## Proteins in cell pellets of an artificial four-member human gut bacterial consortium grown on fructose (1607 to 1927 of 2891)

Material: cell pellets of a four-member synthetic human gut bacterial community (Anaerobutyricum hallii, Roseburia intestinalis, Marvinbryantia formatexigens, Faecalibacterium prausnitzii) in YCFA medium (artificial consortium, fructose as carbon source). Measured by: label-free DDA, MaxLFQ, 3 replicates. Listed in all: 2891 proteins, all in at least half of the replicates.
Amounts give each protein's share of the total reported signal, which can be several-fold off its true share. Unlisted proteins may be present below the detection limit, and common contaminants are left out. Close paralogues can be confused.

rank	id	protein	matched_species	abundance (ppm)
1607	EET58415.1	Phosphofructokinase	Marvinbryantia formatexigens	58
1608	WP_096238994.1	ornithine carbamoyltransferase		58
1609	WP_006858715.1	hypothetical protein	Roseburia intestinalis	58
1610	EET61664.1	cysteine-rich domain protein	Marvinbryantia formatexigens	58
1611	WP_021907933.1	30S ribosomal protein S2		58
1612	WP_006856487.1	peptidyl-prolyl cis-trans isomerase	Roseburia intestinalis	58
1613	WP_006856143.1	citrate/2-methylcitrate synthase	Roseburia intestinalis	58
1614	EET59930.1	transcription termination/antitermination factor NusG	Marvinbryantia formatexigens	58
1615	WP_134523236.1	peptide chain release factor 3	Roseburia intestinalis	58
1616	WP_006858349.1	pyrimidine-nucleoside phosphorylase	Roseburia intestinalis	58
1617	WP_096241215.1	transketolase family protein	Anaerobutyricum hallii	57
1618	EET58402.1	ribosomal protein S18	Marvinbryantia formatexigens	57
1619	WP_005928852.1	SDR family oxidoreductase	Faecalibacterium prausnitzii	57
1620	WP_134523399.1	M42 family metallopeptidase	Roseburia intestinalis	57
1621	WP_006858384.1	hypothetical protein		57
1622	WP_082210810.1	trigger factor	Faecalibacterium prausnitzii	57
1623	WP_005931740.1	Fic family protein	Faecalibacterium prausnitzii	57
1624	WP_005935125.1	hypothetical protein	Faecalibacterium prausnitzii	57
1625	WP_099357233.1	aldo/keto reductase	Faecalibacterium prausnitzii	57
1626	WP_006857726.1	Gfo/Idh/MocA family oxidoreductase	Roseburia intestinalis	57
1627	WP_005935539.1	methylenetetrahydrofolate--tRNA-(uracil(54)-C(5))-methyltransferase (FADH(2)-oxidizing) TrmFO	Faecalibacterium prausnitzii	57
1628	WP_006858972.1	extracellular solute-binding protein	Roseburia intestinalis	57
1629	WP_006857542.1	DUF4393 domain-containing protein	Roseburia intestinalis	57
1630	WP_006858976.1	ATP-binding cassette domain-containing protein		57
1631	EET61126.1	ornithine carbamoyltransferase	Marvinbryantia formatexigens	57
1632	WP_005934318.1	HPr(Ser) kinase/phosphatase	Faecalibacterium prausnitzii	56
1633	WP_035393272.1	flagellar protein FliT	Faecalibacterium prausnitzii	56
1634	EET59546.1	hypothetical protein BRYFOR_08400	Marvinbryantia formatexigens	56
1635	WP_006856638.1	glycosyltransferase	Roseburia intestinalis	56
1636	WP_005347536.1	30S ribosomal protein S17	Anaerobutyricum hallii	56
1637	WP_006858260.1		Roseburia intestinalis	56
1638	WP_006858737.1	argininosuccinate lyase	Roseburia intestinalis	56
1639	EET62213.1	ABC transporter, solute-binding protein	Marvinbryantia formatexigens	56
1640	WP_015520098.1	diaminopimelate decarboxylase		56
1641	WP_006855192.1	ABC transporter permease	Roseburia intestinalis	56
1642	CS5B02G496000.1			56
1643	WP_005931522.1	hypothetical protein	Faecalibacterium prausnitzii	56
1644	WP_005932148.1	peptidase domain-containing ABC transporter	Faecalibacterium prausnitzii	56
1645	WP_005933436.1	D-tyrosyl-tRNA(Tyr) deacylase	Faecalibacterium prausnitzii	56
1646	WP_006856828.1	TrpB-like pyridoxal phosphate-dependent enzyme	Roseburia intestinalis	56
1647	WP_005933837.1	homoserine kinase	Faecalibacterium prausnitzii	55
1648	WP_006856251.1	AIM24 family protein	Roseburia intestinalis	55
1649	WP_005932761.1	molybdopterin-dependent oxidoreductase	Faecalibacterium prausnitzii	55
1650	WP_005930495.1	galactokinase	Faecalibacterium prausnitzii	55
1651	EET62222.1	EDD domain protein, DegV family	Marvinbryantia formatexigens	55
1652	WP_005932819.1	spermidine/putrescine ABC transporter substrate-binding protein	Faecalibacterium prausnitzii	55
1653	WP_005935632.1	hypothetical protein	Faecalibacterium prausnitzii	55
1654	WP_005935603.1	aminotransferase class I/II-fold pyridoxal phosphate-dependent enzyme	Faecalibacterium prausnitzii	55
1655	EET60033.1	DNA-directed RNA polymerase, beta subunit	Marvinbryantia formatexigens	55
1656	WP_118591962.1	beta-glucosidase	Roseburia intestinalis	55
1657	WP_006858021.1	hypothetical protein	Roseburia intestinalis	55
1658	EET60176.1	ribosomal protein S20	Marvinbryantia formatexigens	55
1659	WP_099357268.1	hypothetical protein	Faecalibacterium prausnitzii	55
1660	WP_015560518.1	isopropylmalate/homocitrate/citramalate synthase		55
1661	WP_006858322.1	hypothetical protein	Roseburia intestinalis	55
1662	WP_005934926.1	Nif3-like dinuclear metal center hexameric protein	Faecalibacterium prausnitzii	55
1663	WP_005933420.1	hypothetical protein	Faecalibacterium prausnitzii	55
1664	WP_006857589.1	flagellar M-ring protein FliF	Roseburia intestinalis	55
1665	WP_006857504.1	type I DNA topoisomerase	Roseburia intestinalis	55
1666	EET61539.1	iojap-like protein	Marvinbryantia formatexigens	54
1667	WP_005935590.1	DUF1292 domain-containing protein	Faecalibacterium prausnitzii	54
1668	WP_006858256.1	23S rRNA (uracil(1939)-C(5))-methyltransferase RlmD	Roseburia intestinalis	54
1669	WP_002575858.1	helix-turn-helix transcriptional regulator	Faecalibacterium prausnitzii	54
1670	WP_015521583.1	FGGY-family carbohydrate kinase	Roseburia intestinalis	54
1671	WP_005934487.1	class I SAM-dependent rRNA methyltransferase	Faecalibacterium prausnitzii	54
1672	WP_006859343.1	alanine racemase	Roseburia intestinalis	54
1673	WP_035394439.1	TlyA family RNA methyltransferase	Faecalibacterium prausnitzii	54
1674	EET61658.1	oxidoreductase NAD-binding domain protein	Marvinbryantia formatexigens	54
1675	WP_006856320.1	ATP-dependent metallopeptidase FtsH/Yme1/Tma family protein	Roseburia intestinalis	54
1676	WP_005935430.1	DUF4428 domain-containing protein	Faecalibacterium prausnitzii	54
1677	WP_005929057.1	biotin--[acetyl-CoA-carboxylase] ligase	Faecalibacterium prausnitzii	54
1678	WP_044998809.1	hypothetical protein	Roseburia intestinalis	54
1679	EET60102.1	ribosomal protein S10	Marvinbryantia formatexigens	54
1680	WP_005929221.1	DUF4194 domain-containing protein	Faecalibacterium prausnitzii	53
1681	WP_006855176.1	carbamoyl-phosphate synthase large subunit	Roseburia intestinalis	53
1682	WP_022112300.1	ABC transporter substrate-binding protein	Roseburia intestinalis	53
1683	EET59591.1	hypothetical protein BRYFOR_08449	Marvinbryantia formatexigens	53
1684	WP_006858603.1	S-methyl-5-thioribose-1-phosphate isomerase	Roseburia intestinalis	53
1685	WP_005935432.1	twin-arginine translocation signal domain-containing protein	Faecalibacterium prausnitzii	53
1686	WP_005931199.1	glutamate racemase	Faecalibacterium prausnitzii	53
1687	WP_006858911.1	RIP metalloprotease RseP	Roseburia intestinalis	53
1688	WP_005932267.1	NAD-dependent protein deacylase	Faecalibacterium prausnitzii	53
1689	WP_006856725.1	carbohydrate kinase family protein	Roseburia intestinalis	53
1690	WP_099357222.1	MazG family protein	Faecalibacterium prausnitzii	53
1691	WP_005921866.1	type Z 30S ribosomal protein S14		52
1692	WP_021907117.1	30S ribosomal protein S15		52
1693	WP_006856983.1	tRNA guanosine(34) transglycosylase Tgt	Roseburia intestinalis	52
1694	WP_005932003.1	ECF transporter S component	Faecalibacterium prausnitzii	52
1695	WP_005933096.1	4Fe-4S dicluster domain-containing protein	Faecalibacterium prausnitzii	52
1696	WP_035393721.1	DNA cytosine methyltransferase	Faecalibacterium prausnitzii	52
1697	WP_006857747.1	ParB/RepB/Spo0J family partition protein	Roseburia intestinalis	52
1698	EET59791.1	carbohydrate kinase, FGGY family protein	Marvinbryantia formatexigens	52
1699	EET60551.1	hypothetical protein BRYFOR_07368	Marvinbryantia formatexigens	52
1700	WP_005934858.1	ATP-dependent Clp protease ATP-binding subunit	Faecalibacterium prausnitzii	52
1701	WP_006858274.1	glycoside hydrolase family 43 protein	Roseburia intestinalis	52
1702	WP_005936485.1	glycosyltransferase family 2 protein	Faecalibacterium prausnitzii	52
1703	WP_006856781.1	TAXI family TRAP transporter solute-binding subunit	Roseburia intestinalis	51
1704	WP_099357346.1	GntR family transcriptional regulator	Faecalibacterium prausnitzii	51
1705	WP_002575859.1	hypothetical protein	Faecalibacterium prausnitzii	51
1706	WP_050762771.1	hypothetical protein	Faecalibacterium prausnitzii	51
1707	EET61052.1	DAK2 domain fusion protein YloV	Marvinbryantia formatexigens	51
1708	WP_005934930.1	signal recognition particle protein	Faecalibacterium prausnitzii	51
1709	WP_005929259.1	heavy metal-binding domain-containing protein	Faecalibacterium prausnitzii	51
1710	WP_006857852.1	50S ribosomal protein L30		51
1711	WP_005932182.1	Cys-tRNA(Pro) deacylase	Faecalibacterium prausnitzii	51
1712	EET61395.1	ferritin-like protein	Marvinbryantia formatexigens	51
1713	EET61883.1	Tat pathway signal sequence domain protein	Marvinbryantia formatexigens	51
1714	WP_006857512.1	extracellular solute-binding protein	Roseburia intestinalis	50
1715	WP_005934430.1	YhcH/YjgK/YiaL family protein	Faecalibacterium prausnitzii	50
1716	EET60121.1	ribosomal protein L30	Marvinbryantia formatexigens	50
1717	EET60711.1	acetaldehyde dehydrogenase (acetylating)	Marvinbryantia formatexigens	50
1718	WP_022113005.1	redox-sensing transcriptional repressor Rex	Roseburia intestinalis	50
1719	WP_096241308.1	isoleucine--tRNA ligase	Anaerobutyricum hallii	50
1720	WP_006858121.1	type I restriction-modification system subunit M	Roseburia intestinalis	50
1721	WP_006857626.1	phosphopentomutase	Roseburia intestinalis	50
1722	WP_006858313.1	PhoH family protein	Roseburia intestinalis	50
1723	WP_055193790.1	ATP-dependent metallopeptidase FtsH/Yme1/Tma family protein	Roseburia intestinalis	50
1724	WP_006858401.1	response regulator transcription factor		50
1725	WP_005935151.1	electron transport complex subunit E	Faecalibacterium prausnitzii	50
1726	WP_005929344.1	DUF4349 domain-containing protein	Faecalibacterium prausnitzii	50
1727	WP_005934694.1	hypothetical protein	Faecalibacterium prausnitzii	50
1728	WP_005929006.1	ferrous iron transport protein B	Faecalibacterium prausnitzii	50
1729	WP_044998769.1	Cys-tRNA(Pro) deacylase	Roseburia intestinalis	50
1730	EET60112.1	30S ribosomal protein S17	Marvinbryantia formatexigens	50
1731	WP_006857315.1	molybdate ABC transporter substrate-binding protein	Roseburia intestinalis	50
1732	WP_015561153.1	uracil phosphoribosyltransferase		50
1733	WP_005934683.1	helix-turn-helix domain-containing protein	Faecalibacterium prausnitzii	50
1734	WP_005935147.1	RnfABCDGE type electron transport complex subunit D	Faecalibacterium prausnitzii	50
1735	WP_096240912.1	threonine synthase	Anaerobutyricum hallii	50
1736	WP_118590119.1	phenylalanine--tRNA ligase subunit beta	Roseburia intestinalis	49
1737	WP_134523003.1	GerMN domain-containing protein	Roseburia intestinalis	49
1738	WP_006855962.1	tRNA (N6-isopentenyl adenosine(37)-C2)-methylthiotransferase MiaB	Roseburia intestinalis	49
1739	WP_005934960.1	hypothetical protein	Faecalibacterium prausnitzii	49
1740	EET59594.1	isoleucine--tRNA ligase	Marvinbryantia formatexigens	49
1741	WP_005931562.1	ATP-dependent zinc metalloprotease FtsH	Faecalibacterium prausnitzii	49
1742	WP_006856668.1	teichoic acid biosynthesis protein	Roseburia intestinalis	49
1743	WP_006855348.1	NfeD family protein	Roseburia intestinalis	49
1744	WP_005929329.1	glycosyltransferase family 2 protein	Faecalibacterium prausnitzii	49
1745	WP_035394907.1	ACT domain-containing protein	Faecalibacterium prausnitzii	49
1746	WP_005935569.1	Holliday junction resolvase RuvX	Faecalibacterium prausnitzii	49
1747	WP_082210776.1	alpha/beta hydrolase	Faecalibacterium prausnitzii	49
1748	EET61745.1	hypothetical protein BRYFOR_06428	Marvinbryantia formatexigens	49
1749	WP_006858028.1	hypothetical protein	Roseburia intestinalis	49
1750	WP_035395023.1	ABC transporter ATP-binding protein	Faecalibacterium prausnitzii	49
1751	WP_005936481.1	sporulation protein SpoIID	Faecalibacterium prausnitzii	49
1752	WP_005933862.1	Na/Pi cotransporter family protein	Faecalibacterium prausnitzii	49
1753	WP_006856801.1	family 20 glycosylhydrolase	Roseburia intestinalis	49
1754	WP_006855594.1	cyclodeaminase/cyclohydrolase family protein	Roseburia intestinalis	49
1755	WP_006855958.1	glutamate 5-kinase	Roseburia intestinalis	49
1756	WP_096240966.1	phosphoribosylaminoimidazolesuccinocarboxamide synthase	Anaerobutyricum hallii	49
1757	WP_006855190.1	S41 family peptidase	Roseburia intestinalis	49
1758	WP_006858383.1	hypothetical protein		48
1759	WP_006859110.1	ABC transporter permease	Roseburia intestinalis	48
1760	WP_006857017.1	polyamine aminopropyltransferase	Roseburia intestinalis	48
1761	WP_006855357.1	3-deoxy-7-phosphoheptulonate synthase	Roseburia intestinalis	48
1762	WP_005929228.1	LysR family transcriptional regulator	Faecalibacterium prausnitzii	48
1763	WP_035394385.1	ACT domain-containing protein	Faecalibacterium prausnitzii	48
1764	WP_035394831.1	Ig domain-containing protein	Faecalibacterium prausnitzii	48
1765	WP_035394880.1	P1 family peptidase	Faecalibacterium prausnitzii	48
1766	WP_005935210.1	hypothetical protein	Faecalibacterium prausnitzii	48
1767	WP_134523360.1	[FeFe] hydrogenase H-cluster radical SAM maturase HydG	Roseburia intestinalis	48
1768	WP_006855925.1	4Fe-4S dicluster domain-containing protein	Roseburia intestinalis	48
1769	WP_099357316.1	UDP-galactopyranose mutase	Faecalibacterium prausnitzii	47
1770	WP_006856679.1	NAD-dependent epimerase/dehydratase family protein	Roseburia intestinalis	47
1771	WP_005934478.1	RNA methyltransferase	Faecalibacterium prausnitzii	47
1772	WP_021907074.1	BMC domain-containing protein	Anaerobutyricum hallii	47
1773	WP_035393471.1	histidine phosphatase family protein	Faecalibacterium prausnitzii	47
1774	WP_005931038.1	transcriptional regulator	Faecalibacterium prausnitzii	47
1775	EET60705.1	hypothetical protein BRYFOR_07167	Marvinbryantia formatexigens	47
1776	WP_005932703.1	Stk1 family PASTA domain-containing Ser/Thr kinase	Faecalibacterium prausnitzii	47
1777	WP_118413000.1	peptide chain release factor 2	Roseburia intestinalis	47
1778	WP_006856148.1	ATP-binding cassette domain-containing protein	Roseburia intestinalis	47
1779	EET61200.1	ABC transporter, solute-binding protein	Marvinbryantia formatexigens	47
1780	WP_021906781.1	AbrB/MazE/SpoVT family DNA-binding domain-containing protein		47
1781	EET58257.1	glucose-1-phosphate adenylyltransferase	Marvinbryantia formatexigens	47
1782	EET62808.1	mannonate dehydratase	Marvinbryantia formatexigens	47
1783	WP_006855231.1	RNase adapter RapZ	Roseburia intestinalis	47
1784	EET62362.1	GTP-sensing transcriptional pleiotropic repressor CodY	Marvinbryantia formatexigens	47
1785	WP_099357214.1	glycoside hydrolase family 13 protein	Faecalibacterium prausnitzii	46
1786	WP_134523450.1	HAD family hydrolase	Roseburia intestinalis	46
1787	WP_134523391.1	insulinase family protein	Roseburia intestinalis	46
1788	WP_005936130.1	AAA family ATPase	Faecalibacterium prausnitzii	46
1789	WP_006856640.1	NAD-dependent epimerase/dehydratase family protein	Roseburia intestinalis	46
1790	WP_044998484.1	DUF1846 domain-containing protein	Roseburia intestinalis	46
1791	WP_006856503.1	glycogen/starch/alpha-glucan phosphorylase	Roseburia intestinalis	46
1792	WP_006856080.1	TIGR03960 family B12-binding radical SAM protein	Roseburia intestinalis	46
1793	EET62148.1	ABC transporter, substrate-binding protein, family 5	Marvinbryantia formatexigens	46
1794	WP_006857089.1	DUF1667 domain-containing protein		46
1795	EET62533.1	carbamate kinase	Marvinbryantia formatexigens	46
1796	WP_006856498.1	S1 RNA-binding domain-containing protein	Roseburia intestinalis	46
1797	WP_005935909.1	hypothetical protein	Faecalibacterium prausnitzii	46
1798	WP_006859478.1	hypothetical protein		46
1799	WP_002596328.1	type II toxin-antitoxin system YafQ family toxin	Faecalibacterium prausnitzii	46
1800	WP_006856133.1	division/cell wall cluster transcriptional repressor MraZ	Roseburia intestinalis	46
1801	WP_006855924.1	TrkA family potassium uptake protein	Roseburia intestinalis	46
1802	WP_005932777.1	DUF4364 family protein	Faecalibacterium prausnitzii	46
1803	WP_006855566.1	type III-A CRISPR-associated RAMP protein Csm3	Roseburia intestinalis	46
1804	WP_006855768.1	glycoside hydrolase family 27 protein	Roseburia intestinalis	45
1805	WP_096241212.1	elongation factor G		45
1806	CS3D02G052100.1.cds1			45
1807	WP_134523272.1	NAD(P)H-hydrate dehydratase	Roseburia intestinalis	45
1808	WP_035394927.1	ATP-binding domain-containing protein	Faecalibacterium prausnitzii	45
1809	WP_035394822.1	InlB B-repeat-containing protein	Faecalibacterium prausnitzii	45
1810	WP_099357336.1	insulinase family protein	Faecalibacterium prausnitzii	45
1811	WP_006855927.1	cytidylate kinase-like family protein	Roseburia intestinalis	45
1812	WP_005928799.1	MBL fold metallo-hydrolase	Faecalibacterium prausnitzii	45
1813	WP_006859062.1	glutamate synthase subunit beta	Roseburia intestinalis	45
1814	WP_005930284.1	hypothetical protein	Faecalibacterium prausnitzii	45
1815	EET61937.1	adenine phosphoribosyltransferase	Marvinbryantia formatexigens	45
1816	WP_021907745.1	serine hydroxymethyltransferase		45
1817	WP_005935028.1	ABC transporter ATP-binding protein	Faecalibacterium prausnitzii	45
1818	WP_006857848.1	type I methionyl aminopeptidase	Roseburia intestinalis	45
1819	WP_015560000.1	nitroreductase family protein	Roseburia intestinalis	45
1820	WP_006855389.1	hypothetical protein	Roseburia intestinalis	45
1821	WP_006857917.1	U32 family peptidase	Roseburia intestinalis	45
1822	EET62601.1	ATP synthase F1, alpha subunit	Marvinbryantia formatexigens	45
1823	EET60191.1	co-chaperone GrpE	Marvinbryantia formatexigens	44
1824	WP_035393303.1	dCMP deaminase family protein	Faecalibacterium prausnitzii	44
1825	WP_006859132.1	transcription termination factor Rho		44
1826	WP_134523039.1	excinuclease ABC subunit UvrA	Roseburia intestinalis	44
1827	WP_015559802.1	pyrroline-5-carboxylate reductase	Roseburia intestinalis	44
1828	WP_006858089.1	bifunctional oligoribonuclease/PAP phosphatase NrnA	Roseburia intestinalis	44
1829	WP_005932346.1	septum formation inhibitor Maf	Faecalibacterium prausnitzii	44
1830	WP_006855503.1	ATP-dependent Clp protease ATP-binding subunit ClpX	Roseburia intestinalis	44
1831	WP_005932603.1	ribonuclease R	Faecalibacterium prausnitzii	44
1832	WP_005929471.1	phosphoglycerate dehydrogenase	Faecalibacterium prausnitzii	44
1833	WP_044998864.1	glycosyltransferase	Roseburia intestinalis	44
1834	WP_006858960.1	thioredoxin		44
1835	EET62820.1	kinase, PfkB family	Marvinbryantia formatexigens	44
1836	WP_005934522.1	hypothetical protein	Faecalibacterium prausnitzii	44
1837	WP_005929060.1	gamma carbonic anhydrase family protein	Faecalibacterium prausnitzii	44
1838	WP_006856081.1	radical SAM protein	Roseburia intestinalis	44
1839	WP_006856421.1	alpha-N-arabinofuranosidase	Roseburia intestinalis	44
1840	WP_096239614.1	translation initiation factor IF-2	Anaerobutyricum hallii	44
1841	EET62833.1	hypothetical protein BRYFOR_05184	Marvinbryantia formatexigens	44
1842	EET62019.1	malic enzyme, NAD binding domain protein	Marvinbryantia formatexigens	44
1843	EET61270.1	glycosyl hydrolase family 3 N-terminal domain protein	Marvinbryantia formatexigens	44
1844	WP_005933461.1	RNA-binding S4 domain-containing protein	Faecalibacterium prausnitzii	43
1845	WP_006856794.1	glycoside hydrolase family 125 protein	Roseburia intestinalis	43
1846	WP_099357234.1	tRNA (N(6)-L-threonylcarbamoyladenosine(37)-C(2))-methylthiotransferase MtaB	Faecalibacterium prausnitzii	43
1847	WP_006857673.1	cytochrome c oxidase subunit IV	Roseburia intestinalis	43
1848	WP_096240249.1	polyribonucleotide nucleotidyltransferase		43
1849	WP_005937979.1	translation initiation factor IF-1		43
1850	WP_005936231.1	hypothetical protein	Faecalibacterium prausnitzii	43
1851	WP_035394116.1	tRNA (cytidine(34)-2'-O)-methyltransferase	Faecalibacterium prausnitzii	43
1852	WP_006857945.1	UDP-N-acetylmuramoyl-L-alanyl-D-glutamate--2,6-diaminopimelate ligase	Roseburia intestinalis	43
1853	WP_005934358.1	TIGR03960 family B12-binding radical SAM protein	Faecalibacterium prausnitzii	43
1854	WP_005932030.1	carboxylesterase family protein	Faecalibacterium prausnitzii	43
1855	EET59514.1	preprotein translocase, SecA subunit	Marvinbryantia formatexigens	43
1856	WP_006859481.1	class I SAM-dependent methyltransferase		43
1857	WP_082210778.1	GGDEF domain-containing protein	Faecalibacterium prausnitzii	43
1858	WP_005932394.1	hypothetical protein	Faecalibacterium prausnitzii	43
1859	WP_006857654.1	arginine repressor	Roseburia intestinalis	42
1860	WP_006857091.1	NAD(P)/FAD-dependent oxidoreductase	Roseburia intestinalis	42
1861	WP_005932167.1	SPFH domain-containing protein	Faecalibacterium prausnitzii	42
1862	WP_006855584.1	carbohydrate ABC transporter substrate-binding protein	Roseburia intestinalis	42
1863	WP_157747402.1	hypothetical protein	Faecalibacterium prausnitzii	42
1864	WP_035394990.1	U32 family peptidase	Faecalibacterium prausnitzii	42
1865	WP_035394357.1	alpha/beta hydrolase	Faecalibacterium prausnitzii	42
1866	WP_005343669.1	50S ribosomal protein L21		42
1867	EET60211.1	argininosuccinate synthase	Marvinbryantia formatexigens	42
1868	WP_006858884.1	response regulator	Roseburia intestinalis	42
1869	WP_006856057.1	30S ribosomal protein S12 methylthiotransferase RimO	Roseburia intestinalis	42
1870	WP_005932907.1	hypothetical protein	Faecalibacterium prausnitzii	42
1871	WP_035393308.1	tRNA threonylcarbamoyladenosine dehydratase	Faecalibacterium prausnitzii	42
1872	WP_005935600.1	4-(cytidine 5'-diphospho)-2-C-methyl-D-erythritol kinase	Faecalibacterium prausnitzii	42
1873	WP_005935190.1	ABC transporter ATP-binding protein	Faecalibacterium prausnitzii	42
1874	WP_035394341.1	AraC family transcriptional regulator	Faecalibacterium prausnitzii	42
1875	WP_005929448.1	hypothetical protein	Faecalibacterium prausnitzii	41
1876	EET59598.1	low molecular weight phosphotyrosine protein phosphatase	Marvinbryantia formatexigens	41
1877	WP_005931771.1	ABC transporter ATP-binding protein	Faecalibacterium prausnitzii	41
1878	WP_006858258.1	DNA helicase PcrA	Roseburia intestinalis	41
1879	WP_006859456.1	hypothetical protein	Roseburia intestinalis	41
1880	WP_015521800.1	replicative DNA helicase	Roseburia intestinalis	41
1881	WP_096239362.1	trigger factor	Anaerobutyricum hallii	41
1882	WP_006855512.1	L,D-transpeptidase family protein	Roseburia intestinalis	41
1883	WP_006855717.1	class I SAM-dependent RNA methyltransferase	Roseburia intestinalis	41
1884	WP_005934955.1	acyl carrier protein	Faecalibacterium prausnitzii	41
1885	WP_005934889.1	response regulator transcription factor	Faecalibacterium prausnitzii	41
1886	WP_005929331.1	flavin reductase family protein	Faecalibacterium prausnitzii	41
1887	WP_134523139.1	glycoside hydrolase family 65 protein	Roseburia intestinalis	41
1888	WP_006857516.1	hypothetical protein	Roseburia intestinalis	41
1889	WP_006855137.1	hypothetical protein	Roseburia intestinalis	41
1890	WP_044998615.1	GNAT family N-acetyltransferase	Roseburia intestinalis	41
1891	WP_005931087.1	NAD-dependent epimerase/dehydratase family protein	Faecalibacterium prausnitzii	41
1892	WP_006855258.1	dCMP deaminase family protein	Roseburia intestinalis	41
1893	WP_044999520.1	sugar ABC transporter permease		41
1894	WP_006855867.1	GntR family transcriptional regulator	Roseburia intestinalis	41
1895	WP_006858324.1	rod shape-determining protein MreC	Roseburia intestinalis	41
1896	WP_005936589.1	hypothetical protein	Faecalibacterium prausnitzii	41
1897	WP_006857419.1	ABC transporter substrate-binding protein	Roseburia intestinalis	41
1898	EET59529.1	SufB/sufD domain protein	Marvinbryantia formatexigens	41
1899	WP_005932271.1	D-2-hydroxyacid dehydrogenase	Faecalibacterium prausnitzii	41
1900	WP_005934819.1	MFS transporter	Faecalibacterium prausnitzii	40
1901	WP_005928716.1	HAD family phosphatase	Faecalibacterium prausnitzii	40
1902	WP_005935229.1	hypothetical protein	Faecalibacterium prausnitzii	40
1903	WP_022113162.1	hypothetical protein	Roseburia intestinalis	40
1904	WP_035394420.1	DUF2961 domain-containing protein	Faecalibacterium prausnitzii	40
1905	WP_005932117.1	class I SAM-dependent RNA methyltransferase	Faecalibacterium prausnitzii	40
1906	EET61771.1	DNA-directed RNA polymerase, omega subunit	Marvinbryantia formatexigens	40
1907	EET58765.1	pyruvate kinase	Marvinbryantia formatexigens	40
1908	WP_005929524.1	DUF4062 domain-containing protein	Faecalibacterium prausnitzii	40
1909	WP_035393213.1	hypothetical protein	Faecalibacterium prausnitzii	40
1910	WP_005930949.1	PAS domain-containing protein	Faecalibacterium prausnitzii	40
1911	EET58213.1	translation initiation factor IF-2, partial	Marvinbryantia formatexigens	40
1912	WP_099357354.1	DNA-binding protein	Faecalibacterium prausnitzii	40
1913	WP_006857210.1	cyclic pyranopterin monophosphate synthase MoaC	Roseburia intestinalis	40
1914	WP_035393431.1	glycosyltransferase	Faecalibacterium prausnitzii	40
1915	EET61662.1	4Fe-4S binding domain protein	Marvinbryantia formatexigens	40
1916	WP_097773328.1	hypothetical protein	Faecalibacterium prausnitzii	39
1917	WP_006856974.1	hypothetical protein	Roseburia intestinalis	39
1918	WP_015520659.1	HD domain-containing protein	Roseburia intestinalis	39
1919	EET61440.1	nucleotide-binding protein	Marvinbryantia formatexigens	39
1920	EET59592.1	hypothetical protein BRYFOR_08450	Marvinbryantia formatexigens	39
1921	WP_021908273.1	YebC/PmpR family DNA-binding transcriptional regulator		39
1922	EET59895.1	phosphoribosylamine--glycine ligase	Marvinbryantia formatexigens	39
1923	WP_006857869.1	Trk system potassium transporter TrkA	Roseburia intestinalis	39
1924	WP_005922676.1	hypothetical protein	Faecalibacterium prausnitzii	39
1925	WP_005932634.1	heavy metal translocating P-type ATPase	Faecalibacterium prausnitzii	39
1926	WP_134523059.1	valine--tRNA ligase	Roseburia intestinalis	39
1927	WP_006857007.1	heat-inducible transcription repressor HrcA	Roseburia intestinalis	39